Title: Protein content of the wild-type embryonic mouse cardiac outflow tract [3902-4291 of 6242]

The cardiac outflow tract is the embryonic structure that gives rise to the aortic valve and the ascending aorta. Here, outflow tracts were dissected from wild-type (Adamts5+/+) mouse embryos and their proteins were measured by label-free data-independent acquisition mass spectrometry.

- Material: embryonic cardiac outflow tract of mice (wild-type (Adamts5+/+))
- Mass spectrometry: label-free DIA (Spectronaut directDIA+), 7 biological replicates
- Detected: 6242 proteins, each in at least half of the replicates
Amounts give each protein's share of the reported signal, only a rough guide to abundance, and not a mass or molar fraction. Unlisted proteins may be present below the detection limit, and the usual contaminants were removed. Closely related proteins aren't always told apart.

rank,symbol,protein name,share (ppm),seen in
3902,Prkar2b,cAMP-dependent protein kinase type II-beta regulatory subunit,19,7/7
3903,Becn1,Beclin-1,19,7/7
3904,Fhip2a,FHF complex subunit HOOK interacting protein 2A,19,7/7
3905,Fadd,FAS-associated death domain protein,19,7/7
3906,Q80WR5,UPF0688 protein C1orf174 homolog,19,7/7
3907,Kti12,Protein KTI12 homolog,19,7/7
3908,Wdr4,tRNA (guanine-N(7)-)-methyltransferase non-catalytic subunit WDR4,19,7/7
3909,Sqstm1,Sequestosome-1,19,7/7
3910,Tmem47,Transmembrane protein 47,19,7/7
3911,Spp2,Secreted phosphoprotein 24,19,7/7
3912,Paox,Peroxisomal N(1)-acetyl-spermine/spermidine oxidase,19,7/7
3913,Galc,Galactocerebrosidase,19,7/7
3914,Q80X32,UPF0461 protein C5orf24 homolog,19,7/7
3915,Gtf2e2,General transcription factor IIE subunit 2,19,7/7
3916,Trabd,TraB domain-containing protein,19,7/7
3917,Dpp9,Dipeptidyl peptidase 9,19,7/7
3918,Taf10,Transcription initiation factor TFIID subunit 10,19,7/7
3919,Rrp15,RRP15-like protein,19,7/7
3920,Noc2l,Nucleolar complex protein 2 homolog,19,7/7
3921,Pdk2,"[Pyruvate dehydrogenase (acetyl-transferring)] kinase isozyme 2, mitochondrial",19,7/7
3922,Vars2,"Valine--tRNA ligase, mitochondrial",19,7/7
3923,Pard3,Partitioning defective 3 homolog,19,7/7
3924,Dcp1a,mRNA-decapping enzyme 1A,19,7/7
3925,Erbin,Erbin,19,7/7
3926,Nelfcd,Negative elongation factor D,19,7/7
3927,Trappc6b,Trafficking protein particle complex subunit 6B,19,7/7
3928,Alkbh3,Alpha-ketoglutarate-dependent dioxygenase alkB homolog 3,19,7/7
3929,Coq3,"Ubiquinone biosynthesis O-methyltransferase, mitochondrial",19,7/7
3930,Tssc4,U5 small nuclear ribonucleoprotein TSSC4,19,7/7
3931,Jun,Transcription factor Jun,19,7/7
3932,Tmlhe,"Trimethyllysine dioxygenase, mitochondrial",19,7/7
3933,Insr,Insulin receptor,19,7/7
3934,Capn1,Calpain-1 catalytic subunit,19,7/7
3935,Flrt2,Leucine-rich repeat transmembrane protein FLRT2,19,7/7
3936,Sptlc1,Serine palmitoyltransferase 1,19,7/7
3937,Twsg1,Twisted gastrulation protein homolog 1,19,7/7
3938,Nedd1,Protein NEDD1,19,7/7
3939,Ddx41,Probable ATP-dependent RNA helicase DDX41,19,7/7
3940,Ptdss2,Phosphatidylserine synthase 2,19,7/7
3941,Usf1,Upstream stimulatory factor 1,19,7/7
3942,Znf622,Cytoplasmic 60S subunit biogenesis factor ZNF622,18,7/7
3943,Ccdc90b,"Coiled-coil domain-containing protein 90B, mitochondrial",18,7/7
3944,Nnt,"NAD(P) transhydrogenase, mitochondrial",18,7/7
3945,Ecm1,Extracellular matrix protein 1,18,7/7
3946,Pank4,4'-phosphopantetheine phosphatase,18,7/7
3947,Dyrk1a,Dual specificity tyrosine-phosphorylation-regulated kinase 1A,18,7/7
3948,Coq5,"2-methoxy-6-polyprenyl-1,4-benzoquinol methylase, mitochondrial",18,7/7
3949,Utp14a,U3 small nucleolar RNA-associated protein 14 homolog A,18,7/7
3950,Ccnd3,G1/S-specific cyclin-D3,18,7/7
3951,Ptpn12,Tyrosine-protein phosphatase non-receptor type 12,18,7/7
3952,Gfer,FAD-linked sulfhydryl oxidase ALR,18,7/7
3953,Herc4,Probable E3 ubiquitin-protein ligase HERC4,18,7/7
3954,Clu,Clusterin,18,7/7
3955,Ndufaf4,NADH dehydrogenase [ubiquinone] 1 alpha subcomplex assembly factor 4,18,7/7
3956,Mbd2,Methyl-CpG-binding domain protein 2,18,7/7
3957,Qrsl1,"Glutamyl-tRNA(Gln) amidotransferase subunit A, mitochondrial",18,7/7
3958,Asrgl1,Isoaspartyl peptidase/L-asparaginase,18,7/7
3959,Pgap4,GPI-N-acetylgalactosamine transferase PGAP4,18,7/7
3960,Chsy1,Chondroitin sulfate synthase 1,18,7/7
3961,Mvk,Mevalonate kinase,18,7/7
3962,Smad3,Mothers against decapentaplegic homolog 3,18,7/7
3963,Abi1,Abl interactor 1,18,7/7
3964,Nudt4,Diphosphoinositol polyphosphate phosphohydrolase 2,18,7/7
3965,Cog3,Conserved oligomeric Golgi complex subunit 3,18,7/7
3966,Osbpl5,Oxysterol-binding protein-related protein 5,18,7/7
3967,Ccdc22,Coiled-coil domain-containing protein 22,18,7/7
3968,Ccdc85c,Coiled-coil domain-containing protein 85C,18,7/7
3969,Wdr70,WD repeat-containing protein 70,18,7/7
3970,Pkig,cAMP-dependent protein kinase inhibitor gamma,18,7/7
3971,Nkap,NF-kappa-B-activating protein,18,7/7
3972,Rpl7l1,Large ribosomal subunit protein uL30-like 1,18,7/7
3973,Ccdc93,Coiled-coil domain-containing protein 93,18,7/7
3974,Dennd4c,DENN domain-containing protein 4C,18,7/7
3975,F13a1,Coagulation factor XIII A chain,18,7/7
3976,Qtrt1,Queuine tRNA-ribosyltransferase catalytic subunit 1,18,7/7
3977,Prkca,Protein kinase C alpha type,18,7/7
3978,Zfp36l1,mRNA decay activator protein ZFP36L1,18,7/7
3979,Zeb1,Zinc finger E-box-binding homeobox 1,18,7/7
3980,App,Amyloid-beta precursor protein,18,7/7
3981,Trappc12,Trafficking protein particle complex subunit 12,18,7/7
3982,Q8VE95,UPF0598 protein C8orf82 homolog,18,7/7
3983,Ndn,Necdin,18,7/7
3984,Ddx20,Probable ATP-dependent RNA helicase DDX20,18,7/7
3985,Heatr5a,HEAT repeat-containing protein 5A,18,7/7
3986,Usp3,Ubiquitin carboxyl-terminal hydrolase 3,18,7/7
3987,Mrc1,Macrophage mannose receptor 1,18,7/7
3988,Vti1a,Vesicle transport through interaction with t-SNAREs homolog 1A,18,7/7
3989,Acsl5,Long-chain-fatty-acid--CoA ligase 5,18,7/7
3990,Syf2,Pre-mRNA-splicing factor SYF2,18,7/7
3991,Borcs5,BLOC-1-related complex subunit 5,18,7/7
3992,Ccdc86,Coiled-coil domain-containing protein 86,18,7/7
3993,Pwp2,Periodic tryptophan protein 2 homolog,18,7/7
3994,Plac9,Placenta-specific protein 9,18,7/7
3995,Sacs,Sacsin,18,7/7
3996,Pet100,"Protein PET100 homolog, mitochondrial",18,5/7
3997,Tex30,Testis-expressed protein 30,18,7/7
3998,Gng10,Guanine nucleotide-binding protein G(I)/G(S)/G(O) subunit gamma-10,18,7/7
3999,Tmem63a,Mechanosensitive cation channel TMEM63A,18,7/7
4000,Eloa,Elongin-A,18,7/7
4001,Zw10,Centromere/kinetochore protein zw10 homolog,18,7/7
4002,Ston1,Stonin-1,18,7/7
4003,Clcn5,H(+)/Cl(-) exchange transporter 5,18,7/7
4004,Fam171a2,Protein FAM171A2,18,7/7
4005,Bloc1s5,Biogenesis of lysosome-related organelles complex 1 subunit 5,18,7/7
4006,Sik3,Serine/threonine-protein kinase SIK3,18,7/7
4007,Utp20,Small subunit processome component 20 homolog,18,7/7
4008,Mrpl27,Large ribosomal subunit protein bL27m,18,7/7
4009,Fras1,Extracellular matrix organizing protein FRAS1,18,7/7
4010,Pkd2,Polycystin-2,18,7/7
4011,Traf2,TNF receptor-associated factor 2,18,7/7
4012,Qsox1,Sulfhydryl oxidase 1,18,7/7
4013,Mpped2,Metallophosphoesterase MPPED2,18,7/7
4014,Tex10,Testis-expressed protein 10,18,7/7
4015,Sbno1,Protein strawberry notch homolog 1,18,7/7
4016,Rars2,"Probable arginine--tRNA ligase, mitochondrial",18,7/7
4017,Lsm14b,Protein LSM14 homolog B,18,7/7
4018,Med20,Mediator of RNA polymerase II transcription subunit 20,18,7/7
4019,Ptdss1,Phosphatidylserine synthase 1,18,7/7
4020,Rnf14,E3 ubiquitin-protein ligase RNF14,18,7/7
4021,Q8K207,Uncharacterized protein C1orf21 homolog,18,7/7
4022,Nme6,Nucleoside diphosphate kinase 6,18,6/7
4023,Pikfyve,1-phosphatidylinositol 3-phosphate 5-kinase,18,7/7
4024,Slc7a5,Large neutral amino acids transporter small subunit 1,18,7/7
4025,Sft2d2,Vesicle transport protein SFT2B,18,7/7
4026,Akap5,A-kinase anchor protein 5,18,7/7
4027,Slfn9,Schlafen family member 9,18,7/7
4028,Lsg1,Large subunit GTPase 1 homolog,18,7/7
4029,Polr1b,DNA-directed RNA polymerase I subunit RPA2,18,7/7
4030,E0CYV9,Uncharacterized protein C4orf54 homolog,18,7/7
4031,Sipa1,Signal-induced proliferation-associated protein 1,18,7/7
4032,Coq6,"Ubiquinone biosynthesis monooxygenase COQ6, mitochondrial",18,7/7
4033,Serhl,Serine hydrolase-like protein,18,7/7
4034,Taf9,Transcription initiation factor TFIID subunit 9,18,7/7
4035,Rilpl1,RILP-like protein 1,18,7/7
4036,F2,Prothrombin,18,7/7
4037,Foxk2,Forkhead box protein K2,18,7/7
4038,Ccdc9,Coiled-coil domain-containing protein 9,18,7/7
4039,Rnf20,E3 ubiquitin-protein ligase BRE1A,18,7/7
4040,Tor1b,Torsin-1B,18,7/7
4041,Sap130,Histone deacetylase complex subunit SAP130,17,7/7
4042,Zfand3,AN1-type zinc finger protein 3,17,7/7
4043,Fam169a,Soluble lamin-associated protein of 75 kDa,17,7/7
4044,Rrp1,Ribosomal RNA processing protein 1 homolog A,17,7/7
4045,Rragc,Ras-related GTP-binding protein C,17,7/7
4046,Kpna4,Importin subunit alpha-3,17,7/7
4047,Comtd1,Catechol O-methyltransferase domain-containing protein 1,17,7/7
4048,Coa5,Cytochrome c oxidase assembly factor 5,17,7/7
4049,Rap1gap2,Rap1 GTPase-activating protein 2,17,7/7
4050,Rasa3,Ras GTPase-activating protein 3,17,7/7
4051,Prc1,Protein regulator of cytokinesis 1,17,7/7
4052,Mtif2,"Translation initiation factor IF-2, mitochondrial",17,7/7
4053,Yipf3,Protein YIPF3,17,7/7
4054,Tm2d2,TM2 domain-containing protein 2,17,7/7
4055,Masp1,Mannan-binding lectin serine protease 1,17,7/7
4056,Tars3,"Threonine--tRNA ligase 2, cytoplasmic",17,7/7
4057,Itm2b,Integral membrane protein 2B,17,7/7
4058,Ndrg3,Protein NDRG3,17,7/7
4059,Ube2l6,Ubiquitin/ISG15-conjugating enzyme E2 L6,17,7/7
4060,Wrnip1,ATPase WRNIP1,17,7/7
4061,Otulin,Ubiquitin thioesterase otulin,17,7/7
4062,Trmt1,tRNA (guanine(26)-N(2))-dimethyltransferase,17,7/7
4063,Sdf4,45 kDa calcium-binding protein,17,7/7
4064,Lipa,Lysosomal acid lipase/cholesteryl ester hydrolase,17,7/7
4065,Aamdc,Mth938 domain-containing protein,17,7/7
4066,Agt,Angiotensinogen,17,7/7
4067,Edc3,Enhancer of mRNA-decapping protein 3,17,7/7
4068,Mpp1,55 kDa erythrocyte membrane protein,17,7/7
4069,Ngly1,Peptide-N(4)-(N-acetyl-beta-glucosaminyl)asparagine amidase,17,7/7
4070,Gnl3,Guanine nucleotide-binding protein-like 3,17,7/7
4071,Gatm,"Glycine amidinotransferase, mitochondrial",17,7/7
4072,Zhx2,Zinc fingers and homeoboxes protein 2,17,7/7
4073,Hsdl1,Inactive hydroxysteroid dehydrogenase-like protein 1,17,7/7
4074,Pus10,tRNA pseudouridine synthase Pus10,17,7/7
4075,Exoc5,Exocyst complex component 5,17,7/7
4076,Stx4,Syntaxin-4,17,7/7
4077,Itga2,Integrin alpha-2,17,7/7
4078,Armh3,Armadillo-like helical domain-containing protein 3,17,7/7
4079,Uevld,Ubiquitin-conjugating enzyme E2 variant 3,17,7/7
4080,Tubgcp2,Gamma-tubulin complex component 2,17,7/7
4081,Gopc,Golgi-associated PDZ and coiled-coil motif-containing protein,17,7/7
4082,Sh3kbp1,SH3 domain-containing kinase-binding protein 1,17,7/7
4083,Fhod3,FH1/FH2 domain-containing protein 3,17,7/7
4084,Setd1a,Histone-lysine N-methyltransferase SETD1A,17,7/7
4085,Yes1,Tyrosine-protein kinase Yes,17,7/7
4086,Man2a2,Alpha-mannosidase 2x,17,7/7
4087,Ptgs1,Prostaglandin G/H synthase 1,17,7/7
4088,Plekha2,Pleckstrin homology domain-containing family A member 2,17,7/7
4089,Sipa1l1,Signal-induced proliferation-associated 1-like protein 1,17,7/7
4090,Mex3b,RNA-binding protein MEX3B,17,7/7
4091,Itprip,"Inositol 1,4,5-trisphosphate receptor-interacting protein",17,7/7
4092,Trappc2l,Trafficking protein particle complex subunit 2-like protein,17,7/7
4093,Mycbp2,E3 ubiquitin-protein ligase MYCBP2,17,7/7
4094,Fars2,"Phenylalanine--tRNA ligase, mitochondrial",17,7/7
4095,Arfip2,Arfaptin-2,17,7/7
4096,Txndc15,Thioredoxin domain-containing protein 15,17,7/7
4097,Slc20a2,Sodium-dependent phosphate transporter 2,17,7/7
4098,Pole3,DNA polymerase epsilon subunit 3,17,7/7
4099,Sppl2a,Signal peptide peptidase-like 2A,17,7/7
4100,Dimt1,Dimethyladenosine transferase,17,7/7
4101,Trmt10a,tRNA methyltransferase 10 homolog A,17,4/7
4102,Appl2,DCC-interacting protein 13-beta,17,7/7
4103,Ankmy2,Ankyrin repeat and MYND domain-containing protein 2,17,7/7
4104,Polr2l,"DNA-directed RNA polymerases I, II, and III subunit RPABC5",17,7/7
4105,Nf2,Merlin,17,7/7
4106,Ubl7,Ubiquitin-like protein 7,17,7/7
4107,Coa7,Cytochrome c oxidase assembly factor 7,17,7/7
4108,Pcgf2,Polycomb group RING finger protein 2,17,6/7
4109,Fmnl3,Formin-like protein 3,17,7/7
4110,Arvcf,Splicing regulator ARVCF,17,7/7
4111,Amdhd2,N-acetylglucosamine-6-phosphate deacetylase,17,7/7
4112,Tdrd3,Tudor domain-containing protein 3,17,7/7
4113,Scai,Protein SCAI,17,7/7
4114,Cwc22,Pre-mRNA-splicing factor CWC22 homolog,17,7/7
4115,Ankrd46,Ankyrin repeat domain-containing protein 46,17,7/7
4116,Iqsec1,IQ motif and SEC7 domain-containing protein 1,17,7/7
4117,Chpf,Chondroitin sulfate synthase 2,17,7/7
4118,Eif2b1,Translation initiation factor eIF2B subunit alpha,17,7/7
4119,Fmod,Fibromodulin,17,7/7
4120,Pon2,Serum paraoxonase/arylesterase 2,17,7/7
4121,Cd276,CD276 antigen,17,7/7
4122,Myo5a,Unconventional myosin-Va,17,7/7
4123,Btd,Biotinidase,17,7/7
4124,Dnajb6,DnaJ homolog subfamily B member 6,17,7/7
4125,Notch1,Neurogenic locus notch homolog protein 1,17,7/7
4126,Trmt5,tRNA (guanine(37)-N(1))-methyltransferase,17,7/7
4127,Srgap2,SLIT-ROBO Rho GTPase-activating protein 2,17,7/7
4128,Llph,Protein LLP homolog,17,7/7
4129,Fnbp4,Formin-binding protein 4,17,7/7
4130,Kat5,Histone acetyltransferase KAT5,17,7/7
4131,Ddx56,Probable ATP-dependent RNA helicase DDX56,17,7/7
4132,Dnajc16,DnaJ homolog subfamily C member 16,17,7/7
4133,Mavs,Mitochondrial antiviral-signaling protein,17,7/7
4134,Tanc1,Protein TANC1,16,7/7
4135,Coil,Coilin,16,7/7
4136,Map2k2,Dual specificity mitogen-activated protein kinase kinase 2,16,7/7
4137,Mark2,Serine/threonine-protein kinase MARK2,16,7/7
4138,Haus7,HAUS augmin-like complex subunit 7,16,7/7
4139,Hebp1,Heme-binding protein 1,16,7/7
4140,Dpp8,Dipeptidyl peptidase 8,16,7/7
4141,Q9CRC3,UPF0235 protein C15orf40 homolog,16,7/7
4142,Chchd4,Mitochondrial intermembrane space import and assembly protein 40,16,7/7
4143,Pitpnm2,Membrane-associated phosphatidylinositol transfer protein 2,16,5/7
4144,Mboat2,Membrane-bound glycerophospholipid O-acyltransferase 2,16,7/7
4145,Acacb,Acetyl-CoA carboxylase 2,16,7/7
4146,Htra1,Serine protease HTRA1,16,7/7
4147,Wac,WW domain-containing adapter protein with coiled-coil,16,7/7
4148,Fdft1,Squalene synthase,16,7/7
4149,Ptprd,Receptor-type tyrosine-protein phosphatase delta,16,7/7
4150,Kgd4,Alpha-ketoglutarate dehydrogenase component 4,16,7/7
4151,Ubxn6,UBX domain-containing protein 6,16,7/7
4152,Hpcal4,Hippocalcin-like protein 4,16,7/7
4153,Kdsr,3-ketodihydrosphingosine reductase,16,7/7
4154,Afap1l1,Actin filament-associated protein 1-like 1,16,7/7
4155,Ppfia2,Liprin-alpha-2,16,7/7
4156,Ypel5,Protein yippee-like 5,16,7/7
4157,Dpf3,Zinc finger protein DPF3,16,7/7
4158,Nme4,"Nucleoside diphosphate kinase, mitochondrial",16,7/7
4159,Sqor,"Sulfide:quinone oxidoreductase, mitochondrial",16,7/7
4160,Ccdc88a,Girdin,16,7/7
4161,Mettl3,N(6)-adenosine-methyltransferase catalytic subunit METTL3,16,7/7
4162,Adi1,Acireductone dioxygenase,16,7/7
4163,Calcoco1,Calcium-binding and coiled-coil domain-containing protein 1,16,7/7
4164,Wdr45b,WD repeat domain phosphoinositide-interacting protein 3,16,7/7
4165,Tcf25,Ribosome quality control complex subunit TCF25,16,7/7
4166,Clptm1l,Lipid scramblase CLPTM1L,16,7/7
4167,Szrd1,SUZ RNA-binding domain-containing,16,7/7
4168,Top3b,DNA topoisomerase 3-beta-1,16,7/7
4169,Ube2b,Ubiquitin-conjugating enzyme E2 B,16,6/7
4170,Tex264,Testis-expressed protein 264 homolog,16,7/7
4171,Cdc27,Cell division cycle protein 27 homolog,16,7/7
4172,Exoc7,Exocyst complex component 7,16,7/7
4173,Ogfod1,Prolyl 3-hydroxylase OGFOD1,16,7/7
4174,Stk26,Serine/threonine-protein kinase 26,16,7/7
4175,Mrpl55,Large ribosomal subunit protein mL55,16,7/7
4176,Tead1,Transcriptional enhancer factor TEF-1,16,7/7
4177,Entpd1,Ectonucleoside triphosphate diphosphohydrolase 1,16,7/7
4178,Commd1,COMM domain-containing protein 1,16,7/7
4179,Cyth1,Cytohesin-1,16,7/7
4180,Polr2d,DNA-directed RNA polymerase II subunit RPB4,16,7/7
4181,Wdr13,WD repeat-containing protein 13,16,7/7
4182,Chaf1b,Chromatin assembly factor 1 subunit B,16,7/7
4183,Bcl7a,B-cell CLL/lymphoma 7 protein family member A,16,7/7
4184,Golga3,Golgin subfamily A member 3,16,7/7
4185,Mecom,Histone-lysine N-methyltransferase MECOM,16,7/7
4186,Cic,Protein capicua homolog,16,7/7
4187,Baiap2,BAR/IMD domain-containing adapter protein 2,16,7/7
4188,Npc1,NPC intracellular cholesterol transporter 1,16,7/7
4189,Renbp,N-acylglucosamine 2-epimerase,16,7/7
4190,Txn2,"Thioredoxin, mitochondrial",16,7/7
4191,Ptcd2,"Pentatricopeptide repeat-containing protein 2, mitochondrial",16,7/7
4192,Jund,Transcription factor JunD,16,7/7
4193,Mia2,Melanoma inhibitory activity protein 2,16,7/7
4194,Rabgap1l,Rab GTPase-activating protein 1-like,16,7/7
4195,Sardh,"Sarcosine dehydrogenase, mitochondrial",16,7/7
4196,Vhl,von Hippel-Lindau disease tumor suppressor,16,7/7
4197,Tprkb,EKC/KEOPS complex subunit Tprkb,16,7/7
4198,Cwf19l1,CWF19-like protein 1,16,7/7
4199,Sco1,"Protein SCO1 homolog, mitochondrial",16,7/7
4200,Vps33a,Vacuolar protein sorting-associated protein 33A,16,7/7
4201,Tmem205,Transmembrane protein 205,16,7/7
4202,Cenpv,Centromere protein V,16,7/7
4203,Trappc2,Trafficking protein particle complex subunit 2,16,7/7
4204,Magi1,"Membrane-associated guanylate kinase, WW and PDZ domain-containing protein 1",16,7/7
4205,Dnajb2,DnaJ homolog subfamily B member 2,16,7/7
4206,Scarf2,Scavenger receptor class F member 2,16,7/7
4207,Mmtag2,Multiple myeloma tumor-associated protein 2 homolog,16,7/7
4208,Cnot6,CCR4-NOT transcription complex subunit 6,16,7/7
4209,Mcts2,Malignant T-cell-amplified sequence 2,16,7/7
4210,Dctd,Deoxycytidylate deaminase,16,7/7
4211,Chst14,Carbohydrate sulfotransferase 14,16,7/7
4212,Wipi2,WD repeat domain phosphoinositide-interacting protein 2,16,7/7
4213,Tubg1,Tubulin gamma-1 chain,16,7/7
4214,Ankle2,Ankyrin repeat and LEM domain-containing protein 2,16,7/7
4215,Patl1,Protein PAT1 homolog 1,16,7/7
4216,Polr1e,DNA-directed RNA polymerase I subunit RPA49,16,5/7
4217,Nudt9,"ADP-ribose pyrophosphatase, mitochondrial",16,7/7
4218,Rab24,Ras-related protein Rab-24,16,7/7
4219,Abi2,Abl interactor 2,16,7/7
4220,Hs2st1,Heparan sulfate 2-O-sulfotransferase 1,16,7/7
4221,Ythdf1,YTH domain-containing family protein 1,16,7/7
4222,Amfr,E3 ubiquitin-protein ligase AMFR,16,7/7
4223,Rimoc1,RAB7A-interacting MON1-CCZ1 complex subunit 1,16,7/7
4224,Rfc1,Replication factor C subunit 1,16,7/7
4225,Cbll1,E3 ubiquitin-protein ligase Hakai,16,7/7
4226,Lias,"Lipoyl synthase, mitochondrial",16,7/7
4227,Tut4,Terminal uridylyltransferase 4,16,7/7
4228,Eif4ebp2,Eukaryotic translation initiation factor 4E-binding protein 2,16,7/7
4229,Tnni3k,Serine/threonine-protein kinase TNNI3K,16,7/7
4230,Tspo,Translocator protein,16,7/7
4231,Ikbkb,Inhibitor of nuclear factor kappa-B kinase subunit beta,16,7/7
4232,Hmgcr,3-hydroxy-3-methylglutaryl-coenzyme A reductase,16,6/7
4233,Zzef1,Zinc finger ZZ-type and EF-hand domain-containing protein 1,16,7/7
4234,Specc1l,Cytospin-A,16,7/7
4235,Bin1,Myc box-dependent-interacting protein 1,16,7/7
4236,Tsc2,Tuberin,16,7/7
4237,Strbp,Spermatid perinuclear RNA-binding protein,16,7/7
4238,Gpkow,G-patch domain and KOW motifs-containing protein,16,7/7
4239,Ccny,Cyclin-Y,15,7/7
4240,Ndufaf5,"Arginine-hydroxylase NDUFAF5, mitochondrial",15,7/7
4241,Mlycd,"Malonyl-CoA decarboxylase, mitochondrial",15,7/7
4242,Glul,Glutamine synthetase,15,7/7
4243,Synj1,Synaptojanin-1,15,7/7
4244,Cep43,Centrosomal protein 43,15,7/7
4245,Alg8,"Dolichyl pyrophosphate Glc1Man9GlcNAc2 alpha-1,3-glucosyltransferase",15,7/7
4246,Erlec1,Endoplasmic reticulum lectin 1,15,7/7
4247,Cd200,OX-2 membrane glycoprotein,15,7/7
4248,Hmmr,Hyaluronan mediated motility receptor,15,7/7
4249,Mvd,Diphosphomevalonate decarboxylase,15,7/7
4250,Dym,Dymeclin,15,7/7
4251,Mtmr3,"Phosphatidylinositol-3,5-bisphosphate 3-phosphatase MTMR3",15,7/7
4252,Utp3,Something about silencing protein 10,15,7/7
4253,Sh3bp4,SH3 domain-binding protein 4,15,7/7
4254,Smarcad1,SWI/SNF-related matrix-associated actin-dependent regulator of chromatin subfamily A containing DEAD/H box 1,15,7/7
4255,Ncs1,Neuronal calcium sensor 1,15,7/7
4256,Tars2,"Threonine--tRNA ligase, mitochondrial",15,7/7
4257,Irs1,Insulin receptor substrate 1,15,7/7
4258,Ube2g2,Ubiquitin-conjugating enzyme E2 G2,15,7/7
4259,Polr2i,DNA-directed RNA polymerase II subunit RPB9,15,7/7
4260,Mlh1,DNA mismatch repair protein Mlh1,15,7/7
4261,Imp4,U3 small nucleolar ribonucleoprotein protein IMP4,15,7/7
4262,Mad2l1bp,MAD2L1-binding protein,15,7/7
4263,Tubgcp4,Gamma-tubulin complex component 4,15,7/7
4264,Ndufaf1,"Complex I intermediate-associated protein 30, mitochondrial",15,7/7
4265,Dvl2,Segment polarity protein dishevelled homolog DVL-2,15,7/7
4266,Mindy1,Ubiquitin carboxyl-terminal hydrolase MINDY-1,15,7/7
4267,Rps6kb2,Ribosomal protein S6 kinase beta-2,15,7/7
4268,Wdr7,WD repeat-containing protein 7,15,7/7
4269,Vps13c,Intermembrane lipid transfer protein VPS13C,15,7/7
4270,Cdk7,Cyclin-dependent kinase 7,15,7/7
4271,Ppp1r21,Protein phosphatase 1 regulatory subunit 21,15,7/7
4272,Parp2,Poly [ADP-ribose] polymerase 2,15,7/7
4273,Ergic2,Endoplasmic reticulum-Golgi intermediate compartment protein 2,15,7/7
4274,Hexim1,Protein HEXIM1,15,7/7
4275,Gcc2,GRIP and coiled-coil domain-containing protein 2,15,7/7
4276,Ammecr1,Nuclear protein AMMECR1,15,7/7
4277,Tbc1d10b,TBC1 domain family member 10B,15,7/7
4278,Timmdc1,"Complex I assembly factor TIMMDC1, mitochondrial",15,7/7
4279,Vasn,Vasorin,15,7/7
4280,Mea1,Male-enhanced antigen 1,15,7/7
4281,Mib1,E3 ubiquitin-protein ligase MIB1,15,7/7
4282,Uros,Uroporphyrinogen-III synthase,15,7/7
4283,Sestd1,SEC14 domain and spectrin repeat-containing protein 1,15,7/7
4284,Shroom2,Protein Shroom2,15,7/7
4285,Mtus2,Microtubule-associated tumor suppressor candidate 2 homolog,15,7/7
4286,Dpagt1,UDP-N-acetylglucosamine--dolichyl-phosphate N-acetylglucosaminephosphotransferase,15,6/7
4287,Amacr,Alpha-methylacyl-CoA racemase,15,7/7
4288,Hdhd5,Haloacid dehalogenase-like hydrolase domain-containing 5,15,7/7
4289,Armcx3,Armadillo repeat-containing X-linked protein 3,15,7/7
4290,Psmd10,26S proteasome non-ATPase regulatory subunit 10,15,7/7
4291,Thbs2,Thrombospondin-2,15,7/7